Peptidase inhibitor 16 (Pi16), Mus musculus

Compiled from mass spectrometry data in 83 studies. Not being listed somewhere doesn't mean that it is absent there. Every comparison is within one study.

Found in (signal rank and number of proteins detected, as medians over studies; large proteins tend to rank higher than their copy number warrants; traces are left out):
- blood serum	rank 150 of 680 (4 studies, 130 to 190)
- urine	rank 160 of 600 (6 studies, 100 to 270)
- ascites	rank 260 of 1500 (2 studies, 220 to 310)
- blood plasma	rank 190 of 470 (16 studies, middle half 170 to 210)
- cerebrospinal fluid	rank 390 of 1500 (6 studies, 240 to 510)
- kidney glomerulus	rank 960 of 8800 (1 study)
- efferent mesenteric lymph	rank 200 of 350 (1 study)
- afferent mesenteric lymph	rank 220 of 330 (1 study)
- blood plasma (Mus musculus with Candida albicans)	rank 310 of 450 (1 study)
- superior mesenteric artery	rank 890 of 2400 (1 study)
- synovial fluid	rank 820 of 2000 (1 study)
- glomerular endothelial cells	rank 1200 of 4000 (1 study)
- aorta	rank 1300 of 4400 (3 studies, 1100 to 2500)
- thoracic aorta	rank 1700 of 7900 (1 study)
- Neuro-2a cells	rank 1700 of 6900 (3 studies, 1300 to 3900)
- bronchoalveolar lavage fluid	rank 720 of 1300 (2 studies, 500 to 950)
- adipose tissue	rank 1800 of 6500 (1 study)
- bone marrow neutrophils	rank 1500 of 4000 (3 studies, 370 to 2200)
- glomerulus	rank 1900 of 6300 (3 studies, 880 to 2400)
- sciatic nerve	rank 2100 of 6700 (4 studies, 1500 to 2700)
- heart left ventricle	rank 1900 of 5100 (1 study)
- Hoxb8-derived neutrophils	rank 1700 of 3900 (1 study)
- glomeruli	rank 2700 of 9700 (1 study)
- subcutaneous white adipose tissue	rank 2100 of 6100 (3 studies, 1600 to 2400)
- peritoneal macrophages	rank 2400 of 6800 (1 study)
- aortic root	rank 1500 of 2400 (1 study)
- mammary xenograft tumor (Homo sapiens with Mus musculus)	rank 2700 of 8100 (1 study)
- paw skin	rank 2800 of 6900 (2 studies, 2300 to 3300)
- skeletal muscle	rank 3400 of 7500 (2 studies, 3100 to 3600)
- pelvis	rank 3000 of 6100 (1 study)
- subcutaneous adipose tissue	rank 3200 of 6200 (2 studies, 2500 to 3800)
- femur	rank 3400 of 6200 (1 study)
- forearm bone	rank 3600 of 6400 (1 study)
- soleus muscle	rank 3100 of 4800 (1 study)
- lung	rank 4300 of 9100 (3 studies, 3000 to 4700)
- brown adipose tissue	rank 3600 of 6000 (4 studies, 3000 to 5300)
- left atrium	rank 3800 of 5500 (1 study)
- diaphragm	rank 4200 of 6100 (1 study)
- visceral adipose tissue	rank 5300 of 8700 (1 study)

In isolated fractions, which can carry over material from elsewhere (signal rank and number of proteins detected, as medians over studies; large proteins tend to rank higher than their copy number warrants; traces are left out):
- blood serum, HDL	rank 180 of 610 (1 study)
- blood serum, VLDL	rank 260 of 960 (1 study)

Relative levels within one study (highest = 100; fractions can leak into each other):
- glomerular endothelial cells 100
- subcutaneous white adipose tissue 100, skeletal muscle 43, gonadal adipose tissue 27, heart 26, down to bone marrow 25
- sciatic nerve 100, paw skin 45, dorsal root ganglion 11

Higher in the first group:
- neutrophils differentiated from mouse Hoxb8 cells for 4 days vs mouse Hoxb8 cell-derived progenitors, before differentiation | day 4 neutrophils vs day 0 progenitors, control cells | 3.5-fold (n=3)

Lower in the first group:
- aorta of Ldlr-deficient mice | high-fat diet vs regular chow diet, 6 months | 1.9-fold (n=4)
- blood plasma of TCRα-deficient mice | Candida albicans infection vs naive, in TCRα-deficient mice | 1.6-fold (n=6)
- blood plasma of 8-week-old TCRα-knockout mice | yeast infection (72 h) vs naive, in TCRα-knockout mice | 1.6-fold (n=6)
- blood plasma of C57BL/6 (Black) mice | 5 days after Trypanosoma brucei brucei infection vs before infection, in control Black mice | 2.5-fold (n=4)
- blood plasma of haptoglobin-knockout mice | 5 days after Trypanosoma brucei brucei infection vs before infection, in haptoglobin-knockout mice | 2.5-fold (n=4)
- blood plasma of C57BL/6 (Black) mice | 12 days after Trypanosoma brucei brucei infection vs before infection, in control Black mice | 3.4-fold (n=3)
- blood plasma of haptoglobin-knockout mice | 12 days after Trypanosoma brucei brucei infection vs before infection, in haptoglobin-knockout mice | 1.9-fold (n=3)
- membrane fraction of bone marrow cells from INR leukemic mice co-cultured with bone marrow endothelial cells | Compound 27 Elovl1 inhibitor (7 days) vs vehicle | 1.9-fold (n=3)
- livers of adult female mice after 24 h fasting | hepatocyte Tsc1 knockout vs wild type | 1.7-fold (n=4)
- livers of adult female mice after 24 h fasting | hepatocyte Tsc1 knockout with RagA GTP vs wild type | 2.1-fold (n=4)
- back skin of adult mice | imiquimod with vehicle gel vs vehicle gel only | 1.6-fold (n=6)

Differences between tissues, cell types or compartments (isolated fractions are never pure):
- Mus musculus | mesangial cells vs endothelial cells | quantified only in endothelial (n=5)
- Mus musculus | podocytes vs endothelial cells | quantified only in endothelial (n=5)

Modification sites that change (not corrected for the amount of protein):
- S300 O-GalNAc glycosylation (Q9ET66): submandibular gland of six-month-old male mice | Galnt3 knockout vs wild type | 1.3-fold higher (n=2)
- S392 O-GalNAc glycosylation (Q9ET66): submandibular gland of six-month-old male mice | Galnt3 knockout vs wild type | 1.8-fold higher (n=2)
- S408 O-GalNAc glycosylation (Q9ET66): submandibular gland of six-month-old male mice | Galnt3 knockout vs wild type | 1.4-fold higher (n=2)
- S458 O-GalNAc glycosylation (Q9ET66): submandibular gland of six-month-old male mice | Galnt3 knockout vs wild type | 1.3-fold higher (n=2)
- T280 O-GalNAc glycosylation (Q9ET66): submandibular gland of six-month-old male mice | Galnt3 knockout vs wild type | 1.6-fold higher (n=2)